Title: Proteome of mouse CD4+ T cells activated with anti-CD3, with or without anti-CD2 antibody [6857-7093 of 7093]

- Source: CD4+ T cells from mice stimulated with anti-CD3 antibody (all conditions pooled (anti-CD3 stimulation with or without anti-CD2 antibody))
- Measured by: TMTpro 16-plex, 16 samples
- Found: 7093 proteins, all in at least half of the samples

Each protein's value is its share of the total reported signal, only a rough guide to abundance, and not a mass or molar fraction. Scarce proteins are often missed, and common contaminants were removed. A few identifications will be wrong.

Mcm8 (DNA helicase MCM8) [Q9CWV1]: 2.5 ppm; Rnf10 (E3 ubiquitin-protein ligase RNF10) [Q3UIW5]: 2.5 ppm; Sprtn (DNA-dependent metalloprotease SPRTN) [G3X912]: 2.5 ppm; Usp32 (Ubiquitin carboxyl-terminal hydrolase 32) [F8VPZ3]: 2.5 ppm; Znf12/Rbak (Zinc finger protein 12) [Q7TSI0]: 2.5 ppm; Slc38a2 (Sodium-coupled neutral amino acid symporter 2) [Q8CFE6]: 2.5 ppm; Zfp141 (Zinc finger protein 141) [G3UY09]: 2.5 ppm; Ankrd54 (Ankyrin repeat domain-containing protein 54) [Q91WK7]: 2.5 ppm; Cnksr3 (Connector enhancer of kinase suppressor of ras 3) [Q8BMA3]: 2.5 ppm; Il6ra (Interleukin-6 receptor subunit alpha) [P22272]: 2.5 ppm; Pot1b (Protection of telomeres protein 1) [Q3TNS5]: 2.5 ppm; Gbp1 (Guanylate-binding protein 1) [Q01514]: 2.5 ppm; Fbxw8 (F-box/WD repeat-containing protein 8) [Q8BIA4]: 2.5 ppm; Zfp398 (Zinc finger protein 398) [E9Q569]: 2.4 ppm; Ccdc102a (Coiled-coil domain-containing protein 102A) [Q3TMW1]: 2.4 ppm; Katnb1 (Katanin p80 WD40 repeat-containing subunit B1) [Q8BG40]: 2.4 ppm; Ctnnb1 (Catenin beta-1) [Q02248]: 2.4 ppm; Maged1 (Melanoma-associated antigen D1) [Q9QYH6]: 2.4 ppm; Deaf1 (Deformed epidermal autoregulatory factor 1 homolog) [Q9Z1T5]: 2.4 ppm; Stk16 (Serine/threonine-protein kinase 16) [O88697]: 2.4 ppm; Pomgnt1 (Protein O-linked-mannose beta-1,2-N-acetylglucosaminyltransferase 1) [Q91X88]: 2.4 ppm; Ap4m1 (AP-4 complex subunit mu-1) [Q9JKC7]: 2.4 ppm; Marchf6 (E3 ubiquitin-protein ligase MARCHF6) [Q6ZQ89]: 2.4 ppm; Gna15 (Guanine nucleotide-binding protein subunit alpha-15) [P30678]: 2.4 ppm; Lrp1 (Prolow-density lipoprotein receptor-related protein 1) [Q91ZX7]: 2.4 ppm; Hrob (Homologous recombination OB-fold protein) [Q32P12]: 2.4 ppm; Dusp12 (Dual specificity protein phosphatase 12) [Q9D0T2]: 2.3 ppm.
Usp18 (Ubl carboxyl-terminal hydrolase 18) [Q9WTV6]: 2.3 ppm; Fbxo9 (F-box only protein 9) [Q8BK06]: 2.3 ppm; Ubiad1 (UbiA prenyltransferase domain-containing protein 1) [Q9DC60]: 2.3 ppm; Axin1 (Axin-1) [O35625]: 2.3 ppm; Zmynd19 (Zinc finger MYND domain-containing protein 19) [Q9CQG3]: 2.3 ppm; Whamm (WASP homolog-associated protein with actin, membranes and microtubules) [Q571B6]: 2.3 ppm; Arln (Sarcoplasmic/endoplasmic reticulum calcium ATPase regulator ARLN) [Q99M08]: 2.3 ppm; Prr14l (Proline rich 14-like) [E9Q7C4]: 2.2 ppm; Snapc3 (snRNA-activating protein complex subunit 3) [Q9D2C9]: 2.2 ppm; Zmym1 (Zinc finger, MYM domain containing 1) [A2A7T8]: 2.2 ppm; Zfp646 (Zinc finger protein 646) [Q6NV66]: 2.2 ppm; Ptpn4 (Tyrosine-protein phosphatase non-receptor type 4) [Q9WU22]: 2.2 ppm; Ankrd12 (Ankyrin repeat domain 12) [G5E893]: 2.2 ppm; Sepsecs (O-phosphoseryl-tRNA(Sec) selenium transferase) [Q6P6M7]: 2.2 ppm; Qsox2 (Sulfhydryl oxidase 2) [Q3TMX7]: 2.2 ppm; Naa38 (N-alpha-acetyltransferase 38, NatC auxiliary subunit) [Q9D2U5]: 2.2 ppm; Zc3h8 (Zinc finger CCCH domain-containing protein 8) [Q9JJ48]: 2.2 ppm; Sdsl (Serine dehydratase-like) [Q8R238]: 2.2 ppm; Mmaa (Methylmalonic aciduria type A homolog, mitochondrial) [Q8C7H1]: 2.2 ppm; Tst (Thiosulfate sulfurtransferase) [P52196]: 2.2 ppm; Ticrr (Treslin) [Q8BQ33]: 2.1 ppm; Tnfaip2 (Tumor necrosis factor alpha-induced protein 2) [Q61333]: 2.1 ppm; Wfs1 (Wolframin) [P56695]: 2.1 ppm; Alkbh4 (Alpha-ketoglutarate-dependent dioxygenase alkB homolog 4) [Q9D8F1]: 2.1 ppm; Zbtb25 (Zinc finger and BTB domain-containing protein 25) [G3UW50]: 2.1 ppm; Kmo (Kynurenine 3-monooxygenase) [Q91WN4]: 2 ppm; Serpinb9b (R86) [Q9DAV6]: 2 ppm.
Mgrn1 (E3 ubiquitin-protein ligase MGRN1) [Q9D074]: 2 ppm; Atxn7l2 (Ataxin 7-like 2) [B7ZCC4]: 2 ppm; Tysnd1 (Peroxisomal leader peptide-processing protease) [Q9DBA6]: 2 ppm; Mettl8 (tRNA N(3)-cytidine methyltransferase METTL8, mitochondrial) [A2AUU0]: 2 ppm; Ccdc28a (Coiled-coil domain containing 28A) [G3UX80]: 2 ppm; Rnf141 (RING finger protein 141) [Q99MB7]: 2 ppm; Spta1 (Spectrin alpha chain, erythrocytic 1) [P08032]: 2 ppm; Zfp869 (Zinc finger protein 869) [Q9DC47]: 2 ppm; Atrn (Attractin) [Q9WU60]: 1.9 ppm; Phlpp1 (PH domain leucine-rich repeat-containing protein phosphatase 1) [Q8CHE4]: 1.9 ppm; Capn15 (Calpain-15) [Q9JLG8]: 1.9 ppm; Pklr (Pyruvate kinase PKLR) [P53657]: 1.9 ppm; Ska1 (SKA complex subunit 1) [Q9CPV1]: 1.9 ppm; Brwd3 (Bromodomain and WD repeat-containing protein 3) [A2AHJ4]: 1.9 ppm; Vezt (Vezatin) [Q3ZK22]: 1.9 ppm; Rnf181 (E3 ubiquitin-protein ligase RNF181) [Q9CY62]: 1.9 ppm; Hck (Tyrosine-protein kinase HCK) [P08103]: 1.9 ppm; Fam118a (Protein FAM118A) [Q91YN1]: 1.9 ppm; Map3k8 (Mitogen-activated protein kinase kinase kinase 8) [Q07174]: 1.9 ppm; Cptp (Ceramide-1-phosphate transfer protein) [Q8BS40]: 1.9 ppm; Mybl2 (Myb-related protein B) [P48972]: 1.9 ppm; Ptpn5 (Tyrosine-protein phosphatase non-receptor type 5) [P54830]: 1.9 ppm; Rnf146 (E3 ubiquitin-protein ligase RNF146) [Q9CZW6]: 1.9 ppm; Mllt1 (Btk-PH-domain binding protein) [Q9ERL0]: 1.9 ppm; Apc (Adenomatous polyposis coli protein) [Q61315]: 1.9 ppm; Rbm47 (RNA-binding protein 47) [Q91WT8]: 1.9 ppm; Magi2 (Membrane-associated guanylate kinase, WW and PDZ domain-containing protein 2) [Q9WVQ1]: 1.9 ppm.
Dgkq (Diacylglycerol kinase theta) [Q6P5E8]: 1.9 ppm; Pmm1 (Phosphomannomutase 1) [O35621]: 1.9 ppm; Herpud1 (Homocysteine-responsive endoplasmic reticulum-resident ubiquitin-like domain member 1 protein) [Q9JJK5]: 1.8 ppm; Trmt44 (Probable tRNA (uracil-O(2)-)-methyltransferase) [Q9D2Q2]: 1.8 ppm; Dhdds (Dehydrodolichyl diphosphate synthase complex subunit Dhdds) [Q99KU1]: 1.8 ppm; Zc3h12a (Endoribonuclease ZC3H12A) [Q5D1E7]: 1.8 ppm; Ptpn3 (Tyrosine-protein phosphatase non-receptor type 3) [A2ALK8]: 1.8 ppm; Agpat4 (1-acyl-sn-glycerol-3-phosphate acyltransferase delta) [Q8K4X7]: 1.8 ppm; Vps54 (Vacuolar protein sorting-associated protein 54) [Q5SPW0]: 1.8 ppm; Mast2 (Microtubule-associated serine/threonine-protein kinase 2) [Q60592]: 1.8 ppm; Trp53rkb (non-specific serine/threonine protein kinase) [Q543M9]: 1.8 ppm; Evi5l (Ecotropic viral integration site 5 like) [H3BJ67]: 1.8 ppm; Palm (Paralemmin-1) [Q9Z0P4]: 1.8 ppm; Alms1 (Centrosome-associated protein ALMS1) [Q8K4E0]: 1.8 ppm; Hps4 (BLOC-3 complex member HPS4) [Q99KG7]: 1.8 ppm; Zscan20 (Zinc finger and SCAN domain-containing protein 20) [B2KFW1]: 1.8 ppm; Pcnx3 (Pecanex-like protein 3) [Q8VI59]: 1.8 ppm; Prnp (Major prion protein) [P04925]: 1.8 ppm; Adcy6 (Adenylate cyclase type 6) [Q01341]: 1.8 ppm; Nubpl (Iron-sulfur cluster transfer protein NUBPL) [Q9CWD8]: 1.8 ppm; Itpkc (Inositol-trisphosphate 3-kinase C) [Q7TS72]: 1.7 ppm; Fam53b (Protein FAM53B) [Q8BGR5]: 1.7 ppm; Kctd5 (BTB/POZ domain-containing protein KCTD5) [Q8VC57]: 1.7 ppm; Nbr1 (Next to BRCA1 gene 1 protein) [P97432]: 1.7 ppm; Amigo2 (Amphoterin-induced protein 2) [Q80ZD9]: 1.7 ppm; Tjp3 (Tight junction protein ZO-3) [Q9QXY1]: 1.7 ppm; Cyp4v2 (Cytochrome P450 4V2) [Q9DBW0]: 1.7 ppm.
Chn2 (Chimaerin) [Q3V2R3]: 1.7 ppm; Zbtb22 (Zinc finger and BTB domain-containing protein 22) [Q9Z0G7]: 1.6 ppm; Abtb2 (Ankyrin repeat and BTB/POZ domain-containing protein 2) [Q7TQI7]: 1.6 ppm; Chpf2 (Hexosyltransferase) [Q3UU43]: 1.6 ppm; Tafazzin (Tafazzin) [Q91WF0]: 1.6 ppm; Zgrf1 (5'-3' DNA helicase ZGRF1) [Q0VGT4]: 1.6 ppm; Knl1 (Outer kinetochore KNL1 complex subunit KNL1) [Q66JQ7]: 1.6 ppm; Smpd2 (Sphingomyelin phosphodiesterase 2) [O70572]: 1.6 ppm; Cntln (Centlein) [A2AM05]: 1.6 ppm; Rnf149 (E3 ubiquitin-protein ligase RNF149) [Q3U2C5]: 1.6 ppm; Specc1 (Cytospin-B) [Q5SXY1]: 1.6 ppm; Arhgap6 (Rho GTPase-activating protein 6) [O54834]: 1.6 ppm; Mical3 ([F-actin]-monooxygenase MICAL3) [Q8CJ19]: 1.6 ppm; Klhl36 (Kelch-like protein 36) [Q8R124]: 1.6 ppm; F10 (Coagulation factor X) [O88947]: 1.6 ppm; Dcun1d3 (DCN1-like protein 3) [Q8K0V2]: 1.6 ppm; Ubxn11 (UBX domain-containing protein 11) [Q9D572]: 1.6 ppm; Bcdin3d (RNA 5'-monophosphate methyltransferase) [Q91YP1]: 1.5 ppm; Pnrc1 (Proline-rich nuclear receptor coactivator 1) [Q3TWH3]: 1.5 ppm; Nek3 (Serine/threonine-protein kinase Nek3) [Q9R0A5]: 1.5 ppm; Aagab (Alpha- and gamma-adaptin-binding protein p34) [Q8R2R3]: 1.5 ppm; Senp5 (Sentrin-specific protease 5) [Q6NXL6]: 1.5 ppm; Tnfrsf13b (Tumor necrosis factor receptor superfamily member 13B) [Q9ET35]: 1.5 ppm; Alas1 (5-aminolevulinate synthase, non-specific, mitochondrial) [Q8VC19]: 1.5 ppm; Mvb12b (Multivesicular body subunit 12B) [Q6KAU4]: 1.5 ppm; L1cam (Neural cell adhesion molecule L1) [P11627]: 1.5 ppm; Dtx2 (Probable E3 ubiquitin-protein ligase DTX2) [Q8R3P2]: 1.5 ppm.
Tcf19 (Transcription factor 19-like protein) [Q99KJ5]: 1.5 ppm; Epb41l1 (Band 4.1-like protein 1) [Q9Z2H5]: 1.5 ppm; Matk (Megakaryocyte-associated tyrosine-protein kinase) [P41242]: 1.5 ppm; Hus1 (Checkpoint protein HUS1) [Q8BQY8]: 1.5 ppm; Elmo3 (Engulfment and cell motility protein 3) [Q8BYZ7]: 1.5 ppm; Fmnl3 (Formin-like protein 3) [Q6ZPF4]: 1.4 ppm; Runx2 (Runt-related transcription factor 2) [Q08775]: 1.4 ppm; Fnip1 (Folliculin-interacting protein 1) [Q68FD7]: 1.4 ppm; Axl (Tyrosine-protein kinase receptor UFO) [Q00993]: 1.4 ppm; Snx13 (Sorting nexin-13) [Q6PHS6]: 1.4 ppm; Gmcl1 (Germ cell-less protein-like 1) [Q920G9]: 1.4 ppm; Fosb (Protein FosB) [P13346]: 1.4 ppm; Cracr2a (EF-hand calcium-binding domain-containing protein 4B) [Q3UP38]: 1.4 ppm; Insr (Insulin receptor) [P15208]: 1.3 ppm; Alkbh1 (Nucleic acid dioxygenase ALKBH1) [P0CB42]: 1.3 ppm; Plcd1 (1-phosphatidylinositol 4,5-bisphosphate phosphodiesterase delta-1) [Q8R3B1]: 1.3 ppm; Col6a3 (Collagen, type VI, alpha 3) [J3QQ16]: 1.3 ppm; Myo6 (Unconventional myosin-VI) [Q64331]: 1.3 ppm; Yae1d1 (Yae1 domain containing 1) [Q9DAY6]: 1.3 ppm; Nudt6 (Nucleoside diphosphate-linked moiety X motif 6) [Q8CH40]: 1.3 ppm; Fem1c (Protein fem-1 homolog C) [Q8CEF1]: 1.3 ppm; Synj2 (Synaptojanin-2) [Q9D2G5]: 1.3 ppm; Ccdc117 (Coiled-coil domain-containing protein 117) [Q6PB51]: 1.3 ppm; Eng (Endoglin) [Q63961]: 1.3 ppm; Hdac6 (Protein deacetylase HDAC6) [Q9Z2V5]: 1.3 ppm; Pde5a (cGMP-specific 3',5'-cyclic phosphodiesterase) [Q8CG03]: 1.3 ppm; Uevld (Ubiquitin-conjugating enzyme E2 variant 3) [Q3U1V6]: 1.3 ppm.
Pdzd4 (PDZ domain-containing protein 4) [Q9QY39]: 1.3 ppm; Fuca2 (Plasma alpha-L-fucosidase) [Q99KR8]: 1.3 ppm; Fam193b (Protein FAM193B) [Q3U2K0]: 1.3 ppm; Spop (Speckle-type POZ protein) [Q6ZWS8]: 1.2 ppm; Nfix (Nuclear factor 1 X-type) [P70257]: 1.2 ppm; Znf394 (Zinc finger protein 394) [Q9Z1D9]: 1.2 ppm; Tcf4 (Transcription factor 4) [Q91YV0]: 1.2 ppm; Snx19 (Sorting nexin-19) [Q6P4T1]: 1.2 ppm; Fbxo42 (F-box only protein 42) [Q6PDJ6]: 1.2 ppm; Plcl1 (Inactive phospholipase C-like protein 1) [Q3USB7]: 1.2 ppm; Myo9a (Unconventional myosin-IXa) [Q8C170]: 1.2 ppm; Il21r (Interleukin-21 receptor) [Q9JHX3]: 1.2 ppm; Relt (Tumor necrosis factor receptor superfamily member 19L) [Q8BX43]: 1.2 ppm; Tgfb1i1 (Transforming growth factor beta-1-induced transcript 1 protein) [Q62219]: 1.2 ppm; Cpped1 (Serine/threonine-protein phosphatase CPPED1) [Q8BFS6]: 1.2 ppm; D630039A03Rik (RIKEN cDNA D630039A03 gene) [Q8K0M7]: 1.2 ppm; Ifi204 (Interferon-activable protein 204) [P0DOV2]: 1.2 ppm; Zfp236 (Zinc finger protein 236) [B2RR24]: 1.2 ppm; Nek4 (Serine/threonine-protein kinase Nek4) [Q9Z1J2]: 1.2 ppm; N4bp2l1 (NEDD4-binding protein 2-like 1) [Q3V2Q8]: 1.1 ppm; Aplp2 (Amyloid beta precursor like protein 2) [Q06335]: 1.1 ppm; Brf1 (Transcription factor IIIB 90 kDa subunit) [Q8CFK2]: 1.1 ppm; Cdh17 (Cadherin-17) [Q9R100]: 1.1 ppm; Q99KU6 (Bombesin receptor-activated protein C6orf89 homolog): 1.1 ppm; Nudt1 (Oxidized purine nucleoside triphosphate hydrolase) [P53368]: 1.1 ppm; Cap2 (Adenylyl cyclase-associated protein 2) [Q9CYT6]: 1.1 ppm; Celsr1 (Cadherin EGF LAG seven-pass G-type receptor 1) [O35161]: 1.1 ppm.
Lmbrd2 (G-protein coupled receptor-associated protein LMBRD2) [Q8C561]: 1.1 ppm; Ect2 (Protein ECT2) [Q07139]: 1.1 ppm; Suco (SUN domain-containing ossification factor) [Q8C341]: 1.1 ppm; Sfxn5 (Sideroflexin-5) [Q925N0]: 1.1 ppm; Rsrp1 (Arginine/serine-rich protein 1) [Q3UC65]: 1 ppm; Rfx3 (Transcription factor RFX3) [P48381]: 1 ppm; Cables2 (CDK5 and ABL1 enzyme substrate 2) [Q8K3M5]: 1 ppm; Klra1 (T-cell surface glycoprotein YE1/48) [P20937]: 1 ppm; Thap4 (Peroxynitrite isomerase THAP4) [Q6P3Z3]: 1 ppm; Slc9a6 (Sodium/hydrogen exchanger 6) [A1L3P4]: 1 ppm; Pde7a (High affinity 3',5'-cyclic-AMP phosphodiesterase 7A) [P70453]: 1 ppm; Atp13a2 (Polyamine-transporting ATPase 13A2) [Q9CTG6]: 1 ppm; Atrip (ATR-interacting protein) [Q8BMG1]: 0.98 ppm; Gskip (GSK3B-interacting protein) [Q8BGR8]: 0.97 ppm; Poli (DNA polymerase iota) [Q6R3M4]: 0.96 ppm; Shf (SH2 domain-containing adapter protein F) [Q8CG80]: 0.93 ppm; Zfp747l1 (Zinc finger protein 747 like 1) [G3X941]: 0.93 ppm; Cd101 (Immunoglobulin superfamily member 2) [A8E0Y8]: 0.92 ppm; Ddx43 (RNA helicase) [D3Z6P9]: 0.92 ppm; Milr1 (Allergin-1) [Q3TB92]: 0.9 ppm; Themis2 (Protein THEMIS2) [Q91YX0]: 0.86 ppm; Trmt12 (tRNA wybutosine-synthesizing protein 2 homolog) [Q8BG71]: 0.85 ppm; Smoc1 (SPARC-related modular calcium-binding protein 1) [Q8BLY1]: 0.85 ppm; Gstcd (Glutathione S-transferase C-terminal domain-containing protein) [Q5RL51]: 0.83 ppm; Dcaf12 (DDB1- and CUL4-associated factor 12) [Q8BGZ3]: 0.81 ppm; Map4k5 (Mitogen-activated protein kinase kinase kinase kinase 5) [Q8BPM2]: 0.78 ppm; Trav9n-4 (T-cell receptor alpha chain V region PHDS58) [P01738]: 0.76 ppm.
Catsperg2/Catsperg1 (Cation channel sperm-associated auxiliary subunit gamma 2) [C6KI89]: 0.75 ppm; Zdhhc18 (Palmitoyltransferase ZDHHC18) [Q5Y5T2]: 0.71 ppm; Ttl (Tubulin--tyrosine ligase) [P38585]: 0.7 ppm; Talpid3 (Protein TALPID3) [E9PV87]: 0.69 ppm; Lrrc8d (Volume-regulated anion channel subunit LRRC8D) [Q8BGR2]: 0.68 ppm; Cdadc1 (Cytidine and dCMP deaminase domain-containing protein 1) [Q8BMD5]: 0.67 ppm; Rnf130 (E3 ubiquitin-protein ligase RNF130) [Q8VEM1]: 0.67 ppm; Akip1 (A-kinase-interacting protein 1) [Q9JJR5]: 0.65 ppm; Hmga2 (High mobility group protein HMGI-C) [P52927]: 0.64 ppm; Lima1 (LIM domain and actin-binding protein 1) [Q9ERG0]: 0.64 ppm; Ppp1r35 (Protein phosphatase 1 regulatory subunit 35) [Q9D8C8]: 0.63 ppm; Lig4 (DNA ligase 4) [Q8BTF7]: 0.62 ppm; Phkg2 (Phosphorylase b kinase gamma catalytic chain, liver/testis isoform) [Q9DB30]: 0.6 ppm; Rnf5 (E3 ubiquitin-protein ligase RNF5) [O35445]: 0.6 ppm; Tlr7 (Toll-like receptor 7) [P58681]: 0.59 ppm; Znf569 (Zinc finger protein 569) [Q80W31]: 0.56 ppm; Cbr2 (Carbonyl reductase [NADPH] 2) [P08074]: 0.55 ppm; Nlrc4 (NLR family CARD domain-containing protein 4) [Q3UP24]: 0.51 ppm; Tmem134 (Transmembrane protein 134) [Q8R0J4]: 0.42 ppm; Pkig (cAMP-dependent protein kinase inhibitor gamma) [O70139]: 0.38 ppm; Cth (Cystathionine gamma-lyase) [Q8VCN5]: 0.21 ppm.